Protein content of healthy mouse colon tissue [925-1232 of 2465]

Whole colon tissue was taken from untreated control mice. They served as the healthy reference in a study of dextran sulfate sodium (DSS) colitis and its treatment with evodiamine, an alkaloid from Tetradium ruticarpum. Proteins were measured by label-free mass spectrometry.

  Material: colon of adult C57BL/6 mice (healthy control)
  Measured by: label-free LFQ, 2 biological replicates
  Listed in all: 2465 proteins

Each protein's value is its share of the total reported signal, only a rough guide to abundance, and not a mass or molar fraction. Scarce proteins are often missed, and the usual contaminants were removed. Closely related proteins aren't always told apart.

  Aldh3a2 [P47740] [110 ppm]
  Mtatp8 [P03930] [110 ppm]
  Mecr [Q9DCS3] [110 ppm]
  Elob [P62869] [110 ppm]
  Gmppb [Q8BTZ7] [110 ppm]
  Ergic1 [Q9DC16] [110 ppm]
  Ppp1ca [P62137] [110 ppm]
  Stmn1 [P54227] [110 ppm]
  Apeh [Q8R146] [110 ppm]
  Snx1 [Q9WV80] [110 ppm]
  Atp5mk [Q78IK2] [110 ppm]
  Ppp1r12c [Q3UMT1] [110 ppm]
  Map2k1 [P31938] [110 ppm]
  Tgfb1i1 [Q62219] [110 ppm]
  Farsb [Q9WUA2] [110 ppm]
  RTRAF [Q9CQE8] [110 ppm]
  Cd151 [O35566] [110 ppm]
  Cdc37 [Q61081] [110 ppm]
  Raly [Q64012] [110 ppm]
  Mlec [Q6ZQI3] [110 ppm]
  Clint1 [Q99KN9] [110 ppm]
  Tm9sf3 [Q9ET30] [110 ppm]
  Eloc [P83940] [110 ppm]
  Matr3 [Q8K310] [110 ppm]
  Napa [Q9DB05] [110 ppm]
  Api5 [O35841] [110 ppm]
  Eif6 [O55135] [110 ppm]
  G3bp1 [P97855] [110 ppm]
  Usp5 [P56399] [110 ppm]
  Fus [P56959] [110 ppm]
  Snrpb/Snrpn [P27048] [110 ppm]
  Cd9 [P40240] [110 ppm]
  Pura [P42669] [110 ppm]
  Psmd3 [P14685] [110 ppm]
  Itgb4 [A2A863] [110 ppm]
  Asl [Q91YI0] [110 ppm]
  As3mt [Q91WU5] [110 ppm]
  Slc25a10 [Q9QZD8] [110 ppm]
  Eci1 [P42125] [100 ppm]
  Dusp3 [Q9D7X3] [100 ppm]
  Psmb6 [Q60692] [100 ppm]
  Rcc2 [Q8BK67] [100 ppm]
  Mybbp1a [Q7TPV4] [100 ppm]
  Plekha6 [Q7TQG1] [100 ppm]
  Rps28 [P62858] [100 ppm, found in 1 of 2]
  Acat2 [Q8CAY6] [100 ppm]
  Cyrib [Q921M7] [100 ppm]
  Cbr3 [Q8K354] [100 ppm]
  Tmem109 [Q3UBX0] [100 ppm]
  B3gnt3 [Q5JCS9] [100 ppm]
  Tuba1c/Tuba8 [P68373] [100 ppm, found in 1 of 2]
  Ca3 [P16015] [100 ppm]
  Prkar2a [P12367] [100 ppm]
  Hars1 [Q61035] [100 ppm]
  Mrpl12 [Q9DB15] [100 ppm]
  Mpst [Q99J99] [100 ppm]
  Dynll1 [P63168] [100 ppm]
  Carhsp1 [Q9CR86] [100 ppm]
  Rala [P63321] [100 ppm]
  Cela2a [P05208] [100 ppm, found in 1 of 2]
  Abce1 [P61222] [100 ppm]
  Eif5 [P59325] [100 ppm]
  Ndufb1 [P0DN34] [100 ppm]
  Dsg2 [O55111] [100 ppm]
  Irgm1 [Q60766] [100 ppm]
  Phgdh [Q61753] [100 ppm]
  Ppid [Q9CR16] [100 ppm]
  Nme1 [P15532] [100 ppm]
  St6galnac6 [Q9JM95] [100 ppm]
  Gpd1l [Q3ULJ0] [100 ppm]
  Naxe [Q8K4Z3] [100 ppm]
  Psmc5 [P62196] [99 ppm]
  Cnnm4 [Q69ZF7] [99 ppm]
  Samm50 [Q8BGH2] [99 ppm]
  Actr1a [P61164] [99 ppm]
  Capg [P24452] [98 ppm]
  Ola1 [Q9CZ30] [98 ppm]
  Rab1b [Q9D1G1] [98 ppm]
  Gpd2 [Q64521] [98 ppm]
  Pdlim5 [Q8CI51] [98 ppm]
  Sdhc [Q9CZB0] [98 ppm]
  Mcu [Q3UMR5] [98 ppm]
  Cat [P24270] [97 ppm]
  Slc35c1 [Q8BLX4] [97 ppm]
  M6pr [P24668] [97 ppm]
  Cela1 [Q91X79] [97 ppm, found in 1 of 2]
  Strap [Q9Z1Z2] [97 ppm]
  Tmed3 [Q78IS1] [96 ppm]
  Spcs3 [Q6ZWQ7] [95 ppm]
  Ndufa5 [Q9CPP6] [95 ppm]
  Prps1 [Q9D7G0] [95 ppm]
  Ube2d3/Ube2d2 [P61079] [95 ppm]
  Sult1d1 [Q3UZZ6] [94 ppm]
  Acot7 [Q91V12] [94 ppm]
  Alyref/Alyref2 [O08583] [94 ppm]
  Clic4 [Q9QYB1] [94 ppm]
  Scp2 [P32020] [93 ppm]
  Cnpy2 [Q9QXT0] [93 ppm]
  Eif4b [Q8BGD9] [93 ppm]
  Q91V76 – Ester hydrolase C11orf54 homolog [93 ppm]
  Epb41l2 [O70318] [93 ppm]
  Ndufs7 [Q9DC70] [92 ppm]
  Add1 [Q9QYC0] [92 ppm]
  Chdh [Q8BJ64] [92 ppm]
  Pgm3 [Q9CYR6] [92 ppm]
  Mydgf [Q9CPT4] [92 ppm]
  Snx5 [Q9D8U8] [91 ppm]
  Myof [Q69ZN7] [91 ppm]
  Clybl [Q8R4N0] [91 ppm]
  Tpr [F6ZDS4] [91 ppm]
  Rab8a [P55258] [91 ppm]
  Lama4 [P97927] [91 ppm]
  Tfg [Q9D828] [90 ppm]
  Tpp1 [O89023] [90 ppm]
  Ephx1 [Q9D379] [90 ppm]
  Abat [P61922] [90 ppm]
  Snx2 [Q9CWK8] [90 ppm]
  Acp1 [Q9D358] [90 ppm]
  Tapbp [Q9R233] [90 ppm]
  Eml2 [Q7TNG5] [89 ppm]
  Luc7l2 [Q7TNC4] [89 ppm]
  Eif3e [P60229] [89 ppm]
  Erp29 [P57759] [89 ppm]
  Tsn [Q62348] [87 ppm]
  Psmc3 [O88685] [87 ppm]
  Eif3i [Q9QZD9] [87 ppm]
  Srm [Q64674] [87 ppm]
  Pccb [Q99MN9] [87 ppm]
  Sbds [P70122] [87 ppm]
  Asah1 [Q9WV54] [87 ppm]
  Nampt [Q99KQ4] [87 ppm]
  Pdcd6 [P12815] [86 ppm]
  Timm13 [P62075] [86 ppm]
  Zyx [Q62523] [86 ppm]
  Arfip1 [G5E8V9] [86 ppm]
  Psmd12 [Q9D8W5] [86 ppm]
  Psmb8 [P28063] [85 ppm]
  Creld2 [Q9CYA0] [85 ppm]
  Acaca [Q5SWU9] [85 ppm, found in 1 of 2]
  Gna11 [P21278] [85 ppm]
  Snx3 [O70492] [85 ppm]
  Acsm3 [Q3UNX5] [84 ppm]
  Pafah1b1 [P63005] [84 ppm]
  Gc [P21614] [84 ppm]
  Pitpna [P53810] [84 ppm]
  Ndufv2 [Q9D6J6] [84 ppm]
  Timm8a1 [Q9WVA2] [84 ppm]
  Ifit1bl1 [E9PXF7] [84 ppm]
  Lad1 [P57016] [84 ppm]
  Hsd17b4 [P51660] [84 ppm]
  Lonp1 [Q8CGK3] [84 ppm]
  Acaa1a [Q921H8] [84 ppm]
  Mtco1 [P00397] [84 ppm]
  Cldn3 [Q9Z0G9] [83 ppm]
  Cpq [Q9WVJ3] [83 ppm]
  Grhpr [Q91Z53] [83 ppm]
  Myadm [O35682] [83 ppm]
  Akr1c19 [Q5I0T6] [83 ppm]
  Tomm70 [Q9CZW5] [83 ppm]
  Sf3b2 [Q3UJB0] [83 ppm]
  Tomm40 [Q9QYA2] [83 ppm]
  Eml1 [Q05BC3] [83 ppm]
  Akr7a2 [Q8CG76] [82 ppm]
  Eif4a2 [P10630] [82 ppm]
  Tra2b [P62996] [82 ppm]
  Sypl1 [O09117] [82 ppm]
  Ddx6 [P54823] [82 ppm]
  Psmd14 [O35593] [81 ppm]
  Calb2 [Q08331] [81 ppm]
  Fbln1 [Q08879] [81 ppm]
  Vapb [Q9QY76] [80 ppm]
  FAM120A [Q6A0A9] [80 ppm]
  Fga [E9PV24] [80 ppm]
  Nop56 [Q9D6Z1] [80 ppm]
  Gstt1 [Q64471] [80 ppm]
  Ddah1 [Q9CWS0] [80 ppm]
  Otub1 [Q7TQI3] [80 ppm]
  Aars1 [Q8BGQ7] [80 ppm]
  Nedd4 [P46935] [80 ppm]
  Prkar1a [Q9DBC7] [80 ppm]
  Blvra [Q9CY64] [79 ppm]
  Ap1m2 [Q9WVP1] [79 ppm]
  Glrx [Q9QUH0] [79 ppm]
  Ndufc2 [Q9CQ54] [79 ppm]
  Aimp1 [P31230] [79 ppm]
  Ap2a2 [P17427] [79 ppm]
  Lgals3bp [Q07797] [79 ppm]
  Ndrg1 [Q62433] [79 ppm]
  Ctsz [Q9WUU7] [79 ppm]
  Uba2 [Q9Z1F9] [78 ppm]
  Nherf1 [P70441] [78 ppm]
  Tubb3 [Q9ERD7] [78 ppm]
  Gstm3 [P19639] [78 ppm]
  Tf [Q921I1] [78 ppm]
  Sord [Q64442] [78 ppm]
  Cdhr2 [E9Q7P9] [77 ppm]
  Aldh7a1 [Q9DBF1] [77 ppm]
  Psmc6 [P62334] [77 ppm]
  Gstm5 [P48774] [77 ppm]
  Dhrs4 [Q99LB2] [77 ppm]
  Top2b [Q64511] [77 ppm]
  Paics [Q9DCL9] [77 ppm]
  Pcna [P17918] [77 ppm]
  Casp3 [P70677] [77 ppm]
  Cops4 [O88544] [77 ppm]
  Fubp1 [Q91WJ8] [76 ppm]
  Crk [Q64010] [76 ppm]
  Mia3 [Q8BI84] [76 ppm]
  Metap2 [O08663] [76 ppm]
  Rab3d [P35276] [76 ppm]
  Abcb1a/Abcb1b [P21447] [76 ppm]
  Hnrnpll [Q921F4] [76 ppm]
  Bcas1 [Q80YN3] [76 ppm]
  Ppp1r1b [Q60829] [76 ppm]
  Ndufb7 [Q9CR61] [76 ppm]
  Septin9 [Q80UG5] [76 ppm]
  Eea1 [Q8BL66] [76 ppm]
  Cse1l [Q9ERK4] [75 ppm]
  Dnaja2 [Q9QYJ0] [75 ppm]
  Ndufa7 [Q9Z1P6] [75 ppm]
  Psmd8 [Q9CX56] [75 ppm]
  Prss3b [Q9D7Y7] [75 ppm, found in 1 of 2]
  Iars1 [Q8BU30] [75 ppm]
  H2-Ab1 [P14483] [75 ppm]
  Snrnp70 [Q62376] [75 ppm]
  Lars1 [Q8BMJ2] [75 ppm]
  Vps29 [Q9QZ88] [75 ppm]
  Tm9sf4 [Q8BH24] [75 ppm]
  Eftud2 [O08810] [75 ppm]
  Phpt1 [Q9DAK9] [74 ppm]
  Ptgr1 [Q91YR9] [74 ppm]
  Erlin2 [Q8BFZ9] [74 ppm]
  Gng5 [Q80SZ7] [74 ppm]
  Cenpv [Q9CXS4] [74 ppm]
  Shmt2 [Q9CZN7] [74 ppm]
  Cope [O89079] [74 ppm]
  Fabp5 [Q05816] [74 ppm]
  Fam162a [Q9D6U8] [74 ppm]
  Srrt [Q99MR6] [74 ppm]
  Snrpd2 [P62317] [74 ppm]
  Skp1 [Q9WTX5] [74 ppm]
  Glul [P15105] [74 ppm]
  Ndufab1 [Q9CR21] [74 ppm]
  Gsdmd [Q9D8T2] [74 ppm]
  Gpx3 [P46412] [73 ppm]
  Niban2 [Q8R1F1] [73 ppm]
  S100a16 [Q9D708] [73 ppm]
  Pak2 [Q8CIN4] [73 ppm]
  Bag2 [Q91YN9] [73 ppm]
  Srp72 [F8VQC1] [72 ppm]
  Fgg [Q8VCM7] [72 ppm]
  Rangap1 [P46061] [72 ppm]
  Mpi [Q924M7] [72 ppm]
  Top1 [Q04750] [72 ppm]
  Insl5 [Q9WUG6] [72 ppm]
  Ruvbl1 [P60122] [72 ppm]
  Col15a1 [O35206] [72 ppm]
  Eif4a3 [Q91VC3] [72 ppm]
  Pycr3 [Q9DCC4] [71 ppm]
  Kng1 [O08677] [71 ppm]
  Nckap1 [P28660] [71 ppm]
  Mat2b [Q99LB6] [71 ppm]
  Stt3b [Q3TDQ1] [71 ppm]
  Rabac1 [Q9Z0S9] [71 ppm]
  Isoc1 [Q91V64] [71 ppm]
  Ehd1 [Q9WVK4] [71 ppm]
  Srp68 [Q8BMA6] [71 ppm]
  Thy1 [P01831] [71 ppm]
  Huwe1 [Q7TMY8] [71 ppm]
  Snx6 [Q6P8X1] [70 ppm]
  Sf3a1 [Q8K4Z5] [70 ppm]
  Tgoln1/Tgoln2 [Q62313] [70 ppm]
  Ap3b1 [Q9Z1T1] [70 ppm]
  Sdhd [Q9CXV1] [70 ppm]
  Rps6ka1 [P18653] [70 ppm]
  Nit2 [Q9JHW2] [70 ppm]
  Grpel1 [Q99LP6] [70 ppm]
  Qdpr [Q8BVI4] [70 ppm]
  Prkacb/Prkaca [P68181] [69 ppm]
  Snrpa [Q62189] [69 ppm]
  Vamp3/Vamp2 [P63024] [69 ppm]
  Atp6v1b2/Atp6v1b1 [P62814] [69 ppm]
  Lypla1 [P97823] [69 ppm]
  Ak1 [Q9R0Y5] [69 ppm]
  Klc4 [Q9DBS5] [68 ppm]
  H6pd [Q8CFX1] [68 ppm]
  Dmbt1 [Q60997] [68 ppm]
  Stim1 [P70302] [68 ppm]
  Mccc2 [Q3ULD5] [68 ppm]
  Gmppa [Q922H4] [68 ppm]
  Msra [Q9D6Y7] [68 ppm]
  Ube2m [P61082] [68 ppm]
  Acss2 [Q9QXG4] [68 ppm]
  Myl1 [P05977] [68 ppm]
  Snrpd3 [P62320] [68 ppm]
  Grb2 [Q60631] [68 ppm]
  Psmc4 [P54775] [68 ppm]
  Cyb5b [Q9CQX2] [68 ppm]
  Stat3 [P42227] [68 ppm]
  Ndufa12 [Q7TMF3] [68 ppm]
  Hdac1 [O09106] [68 ppm]
  Sdf2l1 [Q9ESP1] [67 ppm]
  Psmb7 [P70195] [67 ppm]
  Scfd1 [Q8BRF7] [67 ppm]
  Ifi47 [Q99M59] [67 ppm]
  Plgrkt [Q9D3P8] [67 ppm]
  Ruvbl2 [Q9WTM5] [66 ppm]
  Tpd52l2 [Q9CYZ2] [66 ppm]